# PP_4486 (Basic amino acid ABC transporter, periplasmic basic amino acid-binding protein) in Pseudomonas putida

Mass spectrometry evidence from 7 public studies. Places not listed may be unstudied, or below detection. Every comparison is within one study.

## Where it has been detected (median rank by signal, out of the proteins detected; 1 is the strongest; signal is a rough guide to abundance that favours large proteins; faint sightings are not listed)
- cultured cells [no. 330 of 1800 (7 studies, 280 to 650)]

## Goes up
- engineered Pseudomonas putida KT2440 strain 2162 cells; gacA deletion vs parent strain: 2.2-fold (n=4)
- cells of engineered Pseudomonas putida KT2440 strains; evolved strain LSM1 vs parental strain JE3692, both in high sugar mixture medium: 1.8-fold (n=4)

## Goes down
- Pseudomonas putida KT2440 wild-type strain cultures; acetate vs glucose as carbon source: 1.9-fold (n=3)
- Pseudomonas putida KT2440 wild-type strain cultures; glucose with acetate vs glucose alone: 2.5-fold (n=3)
- genome-reduced Pseudomonas putida KT2440 SEM1.4 cells grown on acetate minimal medium; acetate-evolved clone vs parental strain, both grown in 100 mM acetate: 4.2-fold (n=4)